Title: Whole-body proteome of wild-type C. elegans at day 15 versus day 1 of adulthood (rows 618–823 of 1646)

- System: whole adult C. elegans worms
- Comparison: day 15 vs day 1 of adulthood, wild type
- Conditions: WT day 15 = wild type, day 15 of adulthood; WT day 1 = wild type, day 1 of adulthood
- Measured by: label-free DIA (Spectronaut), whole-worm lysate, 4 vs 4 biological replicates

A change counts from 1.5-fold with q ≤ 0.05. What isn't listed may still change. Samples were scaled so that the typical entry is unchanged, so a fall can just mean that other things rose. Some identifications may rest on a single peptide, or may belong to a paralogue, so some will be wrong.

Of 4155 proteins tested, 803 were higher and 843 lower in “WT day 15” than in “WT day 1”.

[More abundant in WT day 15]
{"symbol": "CELE_F36A2.12", "description": "Thymosin beta", "fold change": "2.8x", "consistent replicates": "4/4"}
{"symbol": "CELE_R11H6.2", "description": "Serine incorporator", "fold change": "2.8x", "consistent replicates": "4/4"}
{"symbol": "nex-3", "description": "Annexin", "fold change": "2.8x", "consistent replicates": "4/4"}
{"symbol": "CELE_W05F2.3", "description": "Transmembrane protein", "fold change": "2.8x", "consistent replicates": "4/4"}
{"symbol": "egg-1", "description": "LDL receptor repeat-containing protein egg-1", "fold change": "2.8x", "consistent replicates": "4/4"}
{"symbol": "endu-1", "description": "Endoribonuclease endu-1", "fold change": "2.8x", "consistent replicates": "4/4"}
{"symbol": "dao-4", "description": "Protein dao-4", "fold change": "2.7x", "consistent replicates": "2/2"}
{"symbol": "inx-8", "description": "Innexin-8", "fold change": "2.7x", "consistent replicates": "4/4"}
{"symbol": "vit-5", "description": "Vitellogenin-5", "fold change": "2.7x", "consistent replicates": "4/4"}
{"symbol": "erl-1", "description": "Erlin", "fold change": "2.7x", "consistent replicates": "4/4"}
{"symbol": "C01B4.7", "description": "Major facilitator superfamily (MFS) profile domain-containing protein", "fold change": "2.7x", "consistent replicates": "4/4"}
{"symbol": "ubr-4", "description": "UBR E3 ubiquitin ligase homolog", "fold change": "2.7x", "consistent replicates": "3/3"}
{"symbol": "heh-1", "description": "Putative protein heh-1", "fold change": "2.7x", "consistent replicates": "4/4"}
{"symbol": "pisy-1", "description": "CDP-diacylglycerol--inositol 3-phosphatidyltransferase", "fold change": "2.7x", "consistent replicates": "4/4"}
{"symbol": "CELE_F02E9.10", "description": "WD_REPEATS_REGION domain-containing protein", "fold change": "2.7x", "consistent replicates": "4/4"}
{"symbol": "F10C2.4", "description": "DNA polymerase delta catalytic subunit", "fold change": "2.7x", "consistent replicates": "4/4"}
{"symbol": "CELE_T22B7.7", "description": "HotDog ACOT-type domain-containing protein", "fold change": "2.7x", "consistent replicates": "4/4"}
{"symbol": "CELE_F55B11.4", "description": "UPAR/Ly6 domain-containing protein", "fold change": "2.7x", "consistent replicates": "4/4"}
{"symbol": "CELE_Y53F4B.18", "description": "Amidase domain-containing protein", "fold change": "2.7x", "consistent replicates": "4/4"}
{"symbol": "clec-196", "description": "C-type LECtin", "fold change": "2.7x", "consistent replicates": "4/4"}
{"symbol": "ifc-1", "description": "Intermediate filament protein ifc-1", "fold change": "2.7x", "consistent replicates": "4/4"}
{"symbol": "CELE_F41E7.9", "description": "RING-type domain-containing protein", "fold change": "2.7x", "consistent replicates": "4/4"}
{"symbol": "ssl-1", "description": "Helicase ssl-1", "fold change": "2.7x", "consistent replicates": "4/4"}
{"symbol": "lfi-1", "description": "Lin-5 (Five) Interacting protein", "fold change": "2.6x", "consistent replicates": "4/4"}
{"symbol": "CELE_T04G9.7", "description": "DUF148 domain-containing protein", "fold change": "2.6x", "consistent replicates": "4/4"}
{"symbol": "hint-3", "description": "HIstidiNe Triad nucleotide-binding protein", "fold change": "2.6x", "consistent replicates": "4/4"}
{"symbol": "ttr-18", "description": "TransThyretin-Related family domain", "fold change": "2.6x", "consistent replicates": "4/4"}
{"symbol": "unc-61", "description": "Septin", "fold change": "2.6x", "consistent replicates": "4/4"}
{"symbol": "pept-2", "description": "Peptide transporter family 2", "fold change": "2.6x", "consistent replicates": "4/4"}
{"symbol": "CELE_M03F8.6", "description": "Uncharacterized protein", "fold change": "2.6x", "consistent replicates": "4/4"}
{"symbol": "CELE_M05B5.4", "description": "PhosphoLipase A2 Group", "fold change": "2.6x", "consistent replicates": "4/4"}
{"symbol": "ddo-3", "description": "D-aspartate oxidase 3", "fold change": "2.6x", "consistent replicates": "4/4"}
{"symbol": "CELE_F20D1.3", "description": "Protein Skeletor", "fold change": "2.6x", "consistent replicates": "4/4"}
{"symbol": "exc-13", "description": "Excretory canal abnormal exc-13", "fold change": "2.6x", "consistent replicates": "4/4"}
{"symbol": "ttr-35", "description": "TransThyretin-Related family domain", "fold change": "2.6x", "consistent replicates": "4/4"}
{"symbol": "ttr-15", "description": "Transthyretin-like protein 15", "fold change": "2.6x", "consistent replicates": "4/4"}
{"symbol": "nas-37", "description": "Zinc metalloproteinase nas-37", "fold change": "2.6x", "consistent replicates": "4/4"}
{"symbol": "hmg-11", "description": "HMG", "fold change": "2.6x", "consistent replicates": "4/4"}
{"symbol": "col-122", "description": "COLlagen", "fold change": "2.6x", "consistent replicates": "4/4"}
{"symbol": "CELE_F09B9.4", "description": "Uncharacterized protein", "fold change": "2.5x", "consistent replicates": "4/4"}
{"symbol": "CELE_F53E10.1", "description": "MOSC domain-containing protein", "fold change": "2.5x", "consistent replicates": "4/4"}
{"symbol": "cle-1", "description": "CLE-1C protein", "fold change": "2.5x", "consistent replicates": "4/4"}
{"symbol": "lec-11", "description": "Galectin", "fold change": "2.5x", "consistent replicates": "4/4"}
{"symbol": "catp-3", "description": "Cation transporting ATPase", "fold change": "2.5x", "consistent replicates": "4/4"}
{"symbol": "CELE_ZK858.7", "description": "tRNA (adenine(58)-N(1))-methyltransferase non-catalytic subunit TRM6", "fold change": "2.5x", "consistent replicates": "4/4"}
{"symbol": "CELE_Y23H5B.6", "description": "RNA helicase", "fold change": "2.5x", "consistent replicates": "4/4"}
{"symbol": "CELE_F59A6.12", "description": "C6 domain-containing protein", "fold change": "2.5x", "consistent replicates": "4/4"}
{"symbol": "C35A5.8", "description": "Exportin-7", "fold change": "2.5x", "consistent replicates": "4/4"}
{"symbol": "CELE_T19D12.1", "description": "VWFA domain-containing protein", "fold change": "2.5x", "consistent replicates": "4/4"}
{"symbol": "trip-4", "description": "ASC-1", "fold change": "2.5x", "consistent replicates": "3/3"}
{"symbol": "haf-2", "description": "HAlF transporter (PGP related)", "fold change": "2.5x", "consistent replicates": "4/4"}
{"symbol": "CELE_H35B03.2", "description": "Ribonuclease P protein subunit p30", "fold change": "2.5x", "consistent replicates": "2/2"}
{"symbol": "ulp-1", "description": "Sentrin-specific protease", "fold change": "2.5x", "consistent replicates": "4/4"}
{"symbol": "cku-80", "description": "ATP-dependent DNA helicase II subunit 2", "fold change": "2.5x", "consistent replicates": "4/4"}
{"symbol": "gck-3", "description": "Germinal center kinase 3", "fold change": "2.5x", "consistent replicates": "4/4"}
{"symbol": "hat-1", "description": "Histone AcetylTransferase", "fold change": "2.5x", "consistent replicates": "4/4"}
{"symbol": "rpb-11", "description": "Probable DNA-directed RNA polymerase II subunit RPB11", "fold change": "2.5x", "consistent replicates": "4/4"}
{"symbol": "CELE_Y54G11A.1", "description": "PKD_channel domain-containing protein", "fold change": "2.5x", "consistent replicates": "4/4"}
{"symbol": "C44B7.2", "description": "RRM domain-containing protein", "fold change": "2.5x", "consistent replicates": "2/2"}
{"symbol": "CELE_Y48G9A.9", "description": "Protein-tyrosine-phosphatase", "fold change": "2.5x", "consistent replicates": "4/4"}
{"symbol": "cdc-42", "description": "Cell division control protein 42 homolog", "fold change": "2.5x", "consistent replicates": "4/4"}
{"symbol": "CELE_F17H10.2", "description": "MARVEL domain-containing protein", "fold change": "2.4x", "consistent replicates": "4/4"}
{"symbol": "CELE_F42A10.6", "description": "MD-2-related lipid-recognition domain-containing protein", "fold change": "2.4x", "consistent replicates": "4/4"}
{"symbol": "CELE_F23F1.4", "description": "DUF7753 domain-containing protein", "fold change": "2.4x", "consistent replicates": "4/4"}
{"symbol": "CELE_ZK856.7", "description": "Secreted protein", "fold change": "2.4x", "consistent replicates": "4/4"}
{"symbol": "CELE_H01G02.1", "description": "Apple domain-containing protein", "fold change": "2.4x", "consistent replicates": "4/4"}
{"symbol": "clh-6", "description": "Chloride channel protein", "fold change": "2.4x", "consistent replicates": "3/3"}
{"symbol": "CELE_F53H4.2", "description": "DUF19 domain-containing protein", "fold change": "2.4x", "consistent replicates": "4/4"}
{"symbol": "vha-2", "description": "V-type proton ATPase 16 kDa proteolipid subunit 2/3", "fold change": "2.4x", "consistent replicates": "4/4"}
{"symbol": "zig-7", "description": "Zwei Ig domain protein zig-7", "fold change": "2.4x", "consistent replicates": "4/4"}
{"symbol": "CELE_ZC412.3", "description": "Abnormal cell migration protein 18-like fibronectin type I domain-containing protein", "fold change": "2.4x", "consistent replicates": "4/4"}
{"symbol": "dpf-5", "description": "Dipeptidyl Peptidase Four (IV) family", "fold change": "2.4x", "consistent replicates": "4/4"}
{"symbol": "syp-2", "description": "Biogenesis of lysosome-related organelles complex 1 subunit 1", "fold change": "2.4x", "consistent replicates": "4/4"}
{"symbol": "ebp-1", "description": "Microtubule End Binding Protein", "fold change": "2.4x", "consistent replicates": "4/4"}
{"symbol": "CELE_M28.10", "description": "Flo11 domain-containing protein", "fold change": "2.4x", "consistent replicates": "4/4"}
{"symbol": "efr-3", "description": "Protein EFR3 homolog", "fold change": "2.4x", "consistent replicates": "3/3"}
{"symbol": "lgc-32", "description": "Ligand-Gated ion Channel", "fold change": "2.4x", "consistent replicates": "4/4"}
{"symbol": "inx-3", "description": "Innexin-3", "fold change": "2.4x", "consistent replicates": "4/4"}
{"symbol": "CELE_F54D7.2", "description": "EthanolaminePhosphoTransferase 1 homolog", "fold change": "2.4x", "consistent replicates": "4/4"}
{"symbol": "sod-2", "description": "Superoxide dismutase [Mn] 1, mitochondrial", "fold change": "2.4x", "consistent replicates": "4/4"}
{"symbol": "K10D2.5", "description": "Uncharacterized protein K10D2.5", "fold change": "2.4x", "consistent replicates": "4/4"}
{"symbol": "CELE_Y71H2AM.9", "description": "Proton-coupled zinc antiporter SLC30A9, mitochondrial", "fold change": "2.4x", "consistent replicates": "3/3"}
{"symbol": "vps-25", "description": "Related to yeast Vacuolar Protein Sorting factor", "fold change": "2.4x", "consistent replicates": "4/4"}
{"symbol": "sip-1", "description": "Stress-induced protein 1", "fold change": "2.4x", "consistent replicates": "4/4"}
{"symbol": "cpg-4", "description": "Chondroitin proteoglycan 4", "fold change": "2.4x", "consistent replicates": "3/3"}
{"symbol": "CELE_Y53H1B.2", "description": "Slit-like 3 protein", "fold change": "2.3x", "consistent replicates": "4/4"}
{"symbol": "unc-32", "description": "V-type proton ATPase 116 kDa subunit a 1", "fold change": "2.3x", "consistent replicates": "4/4"}
{"symbol": "CELE_T13C2.6", "description": "EGF-like domain-containing protein", "fold change": "2.3x", "consistent replicates": "4/4"}
{"symbol": "mcm-4", "description": "DNA replication licensing factor mcm-4", "fold change": "2.3x", "consistent replicates": "4/4"}
{"symbol": "trxr-1", "description": "Thioredoxin reductase 1", "fold change": "2.3x", "consistent replicates": "4/4"}
{"symbol": "CELE_R04F11.3", "description": "DNA polymerase delta subunit 3", "fold change": "2.3x", "consistent replicates": "4/4"}
{"symbol": "C49G7.3", "description": "ShKT domain-containing protein", "fold change": "2.3x", "consistent replicates": "4/4"}
{"symbol": "npp-9", "description": "Nuclear Pore complex Protein", "fold change": "2.3x", "consistent replicates": "4/4"}
{"symbol": "nasp-1", "description": "Protein NASP homolog 1", "fold change": "2.3x", "consistent replicates": "4/4"}
{"symbol": "fbxa-64", "description": "F-box A protein", "fold change": "2.3x", "consistent replicates": "3/3"}
{"symbol": "clp-4", "description": "Calpain clp-4", "fold change": "2.3x", "consistent replicates": "4/4"}
{"symbol": "CELE_Y17G7B.17", "description": "Myeloid leukemia factor", "fold change": "2.3x", "consistent replicates": "3/3"}
{"symbol": "dut-1", "description": "DeoxyUTPase", "fold change": "2.3x", "consistent replicates": "4/4"}
{"symbol": "ath-1", "description": "Acyl protein THioesterase family", "fold change": "2.3x", "consistent replicates": "4/4"}
{"symbol": "CELE_D2030.3", "description": "Fanconi anemia group I protein", "fold change": "2.3x", "consistent replicates": "3/3"}
{"symbol": "C17F3.1", "description": "Lipoprotein", "fold change": "2.3x", "consistent replicates": "4/4"}
{"symbol": "irg-3", "description": "Infection Response protein", "fold change": "2.3x", "consistent replicates": "4/4"}
{"symbol": "dyrb-1", "description": "Dynein light chain roadblock", "fold change": "2.3x", "consistent replicates": "4/4"}

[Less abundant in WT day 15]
{"symbol": "dhs-14", "protein": "DeHydrogenases, Short chain", "fold change": "2.7x", "consistent replicates": "4/4"}
{"symbol": "asp-6", "protein": "Aspartic protease 6", "fold change": "2.7x", "consistent replicates": "4/4"}
{"symbol": "rpl-11.1", "protein": "Large ribosomal subunit protein uL5A", "fold change": "2.7x", "consistent replicates": "4/4"}
{"symbol": "CELE_T10B5.3", "protein": "Small-subunit processome Utp12 domain-containing protein", "fold change": "2.7x", "consistent replicates": "4/4"}
{"symbol": "gas-1", "protein": "Probable NADH dehydrogenase [ubiquinone] iron-sulfur protein 2, mitochondrial", "fold change": "2.6x", "consistent replicates": "4/4"}
{"symbol": "C35D10.10", "protein": "Thioredoxin-related transmembrane protein 2 homolog", "fold change": "2.6x", "consistent replicates": "3/3"}
{"symbol": "mdh-2", "protein": "Malate dehydrogenase, mitochondrial", "fold change": "2.6x", "consistent replicates": "4/4"}
{"symbol": "C07D8.6", "protein": "NADP-dependent oxidoreductase domain-containing protein", "fold change": "2.6x", "consistent replicates": "4/4"}
{"symbol": "rpl-31", "protein": "Large ribosomal subunit protein eL31", "fold change": "2.6x", "consistent replicates": "4/4"}
{"symbol": "CELE_Y53G8AL.2", "protein": "NADH dehydrogenase [ubiquinone] 1 alpha subcomplex subunit 9, mitochondrial", "fold change": "2.6x", "consistent replicates": "4/4"}
{"symbol": "ngp-1", "protein": "Nucleolar GTP-binding protein 2", "fold change": "2.6x", "consistent replicates": "4/4"}
{"symbol": "dkc-1", "protein": "Putative H/ACA ribonucleoprotein complex subunit 4", "fold change": "2.6x", "consistent replicates": "4/4"}
{"symbol": "alh-1", "protein": "ALdehyde deHydrogenase", "fold change": "2.6x", "consistent replicates": "4/4"}
{"symbol": "cox-5A", "protein": "Cytochrome c oxidase subunit 5A, mitochondrial", "fold change": "2.6x", "consistent replicates": "4/4"}
{"symbol": "ctr-9", "protein": "RNA polymerase-associated protein CTR9", "fold change": "2.6x", "consistent replicates": "2/2"}
{"symbol": "Y39B6A.34", "protein": "COA8 family protein Y39B6A.34, mitochondrial", "fold change": "2.6x", "consistent replicates": "2/2"}
{"symbol": "lmtr-5", "protein": "Late endosomal/lysosomal adaptor, Mapk (MAPK) and mToR (MTOR) activator homolog", "fold change": "2.6x", "consistent replicates": "4/4"}
{"symbol": "acbp-3", "protein": "Acyl-CoA-binding protein homolog 3", "fold change": "2.6x", "consistent replicates": "4/4"}
{"symbol": "pab-1", "protein": "Polyadenylate-binding protein", "fold change": "2.6x", "consistent replicates": "4/4"}
{"symbol": "msd-2", "protein": "Major Sperm protein Domain containing", "fold change": "2.6x", "consistent replicates": "4/4"}
{"symbol": "pab-2", "protein": "Polyadenylate-binding protein", "fold change": "2.6x", "consistent replicates": "4/4"}
{"symbol": "R102.4", "protein": "Uncharacterized protein R102.4", "fold change": "2.6x", "consistent replicates": "4/4"}
{"symbol": "garr-1", "protein": "Probable H/ACA ribonucleoprotein complex subunit 1-like protein", "fold change": "2.6x", "consistent replicates": "4/4"}
{"symbol": "ucr-2.2", "protein": "Ubiquinol-Cytochrome c oxidoReductase complex", "fold change": "2.6x", "consistent replicates": "4/4"}
{"symbol": "rack-1", "protein": "Small ribosomal subunit protein RACK1", "fold change": "2.6x", "consistent replicates": "4/4"}
{"symbol": "F27D4.1", "protein": "Probable electron transfer flavoprotein subunit alpha, mitochondrial", "fold change": "2.6x", "consistent replicates": "4/4"}
{"symbol": "dap-3", "protein": "Mammalian cell Death Associated Protein related", "fold change": "2.6x", "consistent replicates": "3/3"}
{"symbol": "mrpl-23", "protein": "Large ribosomal subunit protein uL23m", "fold change": "2.6x", "consistent replicates": "3/3"}
{"symbol": "nep-17", "protein": "NEPrilysin metallopeptidase family", "fold change": "2.6x", "consistent replicates": "4/4"}
{"symbol": "CELE_F54D5.12", "protein": "D-2-hydroxyglutarate dehydrogenase, mitochondrial", "fold change": "2.6x", "consistent replicates": "4/4"}
{"symbol": "cyc-2.1", "protein": "Cytochrome c 2.1", "fold change": "2.5x", "consistent replicates": "4/4"}
{"symbol": "mlc-2", "protein": "Myosin regulatory light chain 2", "fold change": "2.5x", "consistent replicates": "4/4"}
{"symbol": "mpc-2", "protein": "Probable mitochondrial pyruvate carrier 2", "fold change": "2.5x", "consistent replicates": "4/4"}
{"symbol": "asp-13", "protein": "ASpartyl Protease", "fold change": "2.5x", "consistent replicates": "4/4"}
{"symbol": "cuc-1", "protein": "CU (Copper) Chaperonin", "fold change": "2.5x", "consistent replicates": "4/4"}
{"symbol": "tsfm-1", "protein": "Elongation factor Ts, mitochondrial", "fold change": "2.5x", "consistent replicates": "4/4"}
{"symbol": "alh-12", "protein": "ALdehyde deHydrogenase", "fold change": "2.5x", "consistent replicates": "4/4"}
{"symbol": "suca-1", "protein": "Succinate--CoA ligase [ADP-forming] subunit beta, mitochondrial", "fold change": "2.5x", "consistent replicates": "4/4"}
{"symbol": "nduv-2", "protein": "Probable NADH dehydrogenase [ubiquinone] flavoprotein 2, mitochondrial", "fold change": "2.5x", "consistent replicates": "4/4"}
{"symbol": "idhb-1", "protein": "Probable isocitrate dehydrogenase [NAD] subunit beta, mitochondrial", "fold change": "2.5x", "consistent replicates": "4/4"}
{"symbol": "ifc-2", "protein": "Intermediate filament protein ifc-2", "fold change": "2.5x", "consistent replicates": "4/4"}
{"symbol": "fkb-3", "protein": "Peptidylprolyl isomerase", "fold change": "2.5x", "consistent replicates": "4/4"}
{"symbol": "flp-28", "protein": "FMRF-Like Peptide", "fold change": "2.5x", "consistent replicates": "4/4"}
{"symbol": "acer-1", "protein": "ACEtyl-CoA Regulator", "fold change": "2.5x", "consistent replicates": "4/4"}
{"symbol": "CELE_F33H2.6", "protein": "Regulator of microtubule dynamics protein 1", "fold change": "2.5x", "consistent replicates": "4/4"}
{"symbol": "unc-45", "protein": "UNC-45", "fold change": "2.5x", "consistent replicates": "4/4"}
{"symbol": "rpt-3", "protein": "Probable 26S proteasome regulatory subunit 6B", "fold change": "2.5x", "consistent replicates": "4/4"}
{"symbol": "rpl-12", "protein": "Large ribosomal subunit protein uL11", "fold change": "2.5x", "consistent replicates": "4/4"}
{"symbol": "F53E10.6", "protein": "RRP15-like protein", "fold change": "2.5x", "consistent replicates": "4/4"}
{"symbol": "CELE_F32D8.12", "protein": "D-lactate dehydrogenase (cytochrome)", "fold change": "2.5x", "consistent replicates": "4/4"}
{"symbol": "got-1.2", "protein": "Aspartate aminotransferase, cytoplasmic", "fold change": "2.5x", "consistent replicates": "4/4"}
{"symbol": "rde-12", "protein": "DEAD-box ATP-dependent RNA helicase rde-12", "fold change": "2.5x", "consistent replicates": "4/4"}
{"symbol": "cct-5", "protein": "T-complex protein 1 subunit epsilon", "fold change": "2.5x", "consistent replicates": "4/4"}
{"symbol": "ifd-1", "protein": "Intermediate filament protein ifd-1", "fold change": "2.5x", "consistent replicates": "4/4"}
{"symbol": "col-184", "protein": "COLlagen", "fold change": "2.5x", "consistent replicates": "3/3"}
{"symbol": "nduf-7", "protein": "Probable NADH dehydrogenase [ubiquinone] iron-sulfur protein 7, mitochondrial", "fold change": "2.5x", "consistent replicates": "4/4"}
{"symbol": "pas-1", "protein": "Proteasome subunit alpha type-6", "fold change": "2.5x", "consistent replicates": "4/4"}
{"symbol": "mct-3", "protein": "MonoCarboxylate Transporter family", "fold change": "2.5x", "consistent replicates": "4/4"}
{"symbol": "CELE_K07C11.4", "protein": "Carboxylic ester hydrolase", "fold change": "2.5x", "consistent replicates": "4/4"}
{"symbol": "atad-3", "protein": "ATPase family AAA domain-containing protein 3", "fold change": "2.5x", "consistent replicates": "4/4"}
{"symbol": "atp-5", "protein": "ATP synthase subunit", "fold change": "2.4x", "consistent replicates": "4/4"}
{"symbol": "cpn-3", "protein": "Calponin-homology (CH) domain-containing protein", "fold change": "2.4x", "consistent replicates": "4/4"}
{"symbol": "prdx-6", "protein": "PeRoxireDoXin", "fold change": "2.4x", "consistent replicates": "4/4"}
{"symbol": "fard-1", "protein": "Fatty acyl-CoA reductase", "fold change": "2.4x", "consistent replicates": "4/4"}
{"symbol": "alh-8", "protein": "Probable methylmalonate-semialdehyde/malonate-semialdehyde dehydrogenase [acylating], mitochondrial", "fold change": "2.4x", "consistent replicates": "4/4"}
{"symbol": "fat-6", "protein": "Delta(9)-fatty-acid desaturase fat-6", "fold change": "2.4x", "consistent replicates": "3/3"}
{"symbol": "ntl-3", "protein": "NOT-Like (Yeast CCR4/NOT complex component)", "fold change": "2.4x", "consistent replicates": "4/4"}
{"symbol": "B0395.3", "protein": "Choline/carnitine acyltransferase domain-containing protein", "fold change": "2.4x", "consistent replicates": "4/4"}
{"symbol": "ivd-1", "protein": "IsoValeryl-CoA Dehydrogenase", "fold change": "2.4x", "consistent replicates": "4/4"}
{"symbol": "F49C12.11", "protein": "Translation machinery-associated protein 7 homolog", "fold change": "2.4x", "consistent replicates": "4/4"}
{"symbol": "CELE_Y71H10B.1", "protein": "Cytosolic purine 5'-nucleotidase", "fold change": "2.4x", "consistent replicates": "4/4"}
{"symbol": "tufm-1", "protein": "Elongation factor Tu homologue", "fold change": "2.4x", "consistent replicates": "4/4"}
{"symbol": "mpst-1", "protein": "Putative thiosulfate sulfurtransferase mpst-1", "fold change": "2.4x", "consistent replicates": "4/4"}
{"symbol": "CELE_F45H10.2", "protein": "Cytochrome b-c1 complex subunit 8", "fold change": "2.4x", "consistent replicates": "4/4"}
{"symbol": "stc-1", "protein": "STCH (Truncated HSP) family", "fold change": "2.4x", "consistent replicates": "4/4"}
{"symbol": "nspd-2", "protein": "Nematode Specific Peptide family, group D", "fold change": "2.4x", "consistent replicates": "2/2"}
{"symbol": "pmp-5", "protein": "Peroxisomal Membrane Protein related", "fold change": "2.4x", "consistent replicates": "4/4"}
{"symbol": "CELE_Y48A6B.7", "protein": "CMP/dCMP-type deaminase domain-containing protein", "fold change": "2.4x", "consistent replicates": "4/4"}
{"symbol": "acox-1.1", "protein": "Acyl-coenzyme A oxidase acox-1.1", "fold change": "2.4x", "consistent replicates": "4/4"}
{"symbol": "ugt-22", "protein": "UDP-glucuronosyltransferase", "fold change": "2.4x", "consistent replicates": "4/4"}
{"symbol": "pgp-1", "protein": "Multidrug resistance protein pgp-1", "fold change": "2.4x", "consistent replicates": "4/4"}
{"symbol": "ucr-1", "protein": "Cytochrome b-c1 complex subunit 1, mitochondrial", "fold change": "2.4x", "consistent replicates": "4/4"}
{"symbol": "pyk-2", "protein": "Pyruvate kinase", "fold change": "2.4x", "consistent replicates": "4/4"}
{"symbol": "CELE_F31D4.9", "protein": "NADH dehydrogenase [ubiquinone] 1 alpha subcomplex subunit 1", "fold change": "2.4x", "consistent replicates": "4/4"}
{"symbol": "cyn-5", "protein": "Peptidyl-prolyl cis-trans isomerase 5", "fold change": "2.4x", "consistent replicates": "4/4"}
{"symbol": "R53.4", "protein": "Putative ATP synthase subunit f, mitochondrial", "fold change": "2.4x", "consistent replicates": "4/4"}
{"symbol": "mma-1", "protein": "Leucine-rich PPR motif-containing protein, mitochondrial", "fold change": "2.4x", "consistent replicates": "4/4"}
{"symbol": "F54D5.7", "protein": "Probable glutaryl-CoA dehydrogenase, mitochondrial", "fold change": "2.3x", "consistent replicates": "4/4"}
{"symbol": "nuo-1", "protein": "NADH Ubiquinone Oxidoreductase", "fold change": "2.3x", "consistent replicates": "4/4"}
{"symbol": "CELE_Y116A8C.30", "protein": "NADH dehydrogenase [ubiquinone] 1 alpha subcomplex subunit 12", "fold change": "2.3x", "consistent replicates": "4/4"}
{"symbol": "acs-14", "protein": "Fatty Acid CoA Synthetase family", "fold change": "2.3x", "consistent replicates": "4/4"}
{"symbol": "CELE_Y73F8A.27", "protein": "2Fe-2S ferredoxin-type domain-containing protein", "fold change": "2.3x", "consistent replicates": "4/4"}
{"symbol": "pcp-2", "protein": "Prolyl Carboxy Peptidase like", "fold change": "2.3x", "consistent replicates": "3/3"}
{"symbol": "clec-67", "protein": "C-type LECtin", "fold change": "2.3x", "consistent replicates": "4/4"}
{"symbol": "pas-2", "protein": "Proteasome subunit alpha type-2", "fold change": "2.3x", "consistent replicates": "4/4"}
{"symbol": "cisd-3.2", "protein": "CDGSH Iron Sulfur Domain protein homolog", "fold change": "2.3x", "consistent replicates": "4/4"}
{"symbol": "CELE_Y57G11C.43", "protein": "Protein KTI12 homolog", "fold change": "2.3x", "consistent replicates": "3/3"}
{"symbol": "rplp-0", "protein": "Large ribosomal subunit protein uL10", "fold change": "2.3x", "consistent replicates": "4/4"}
{"symbol": "C18B2.5", "protein": "G domain-containing protein", "fold change": "2.3x", "consistent replicates": "4/4"}
{"symbol": "atx-2", "protein": "Ataxin-2 homolog", "fold change": "2.3x", "consistent replicates": "4/4"}
{"symbol": "dhs-24", "protein": "DeHydrogenases, Short chain", "fold change": "2.3x", "consistent replicates": "4/4"}
{"symbol": "dlat-2", "protein": "DihydroLipoyllysine-residue AcetylTransferase", "fold change": "2.3x", "consistent replicates": "4/4"}
{"symbol": "ogdh-1", "protein": "2-oxoglutarate dehydrogenase, mitochondrial", "fold change": "2.3x", "consistent replicates": "4/4"}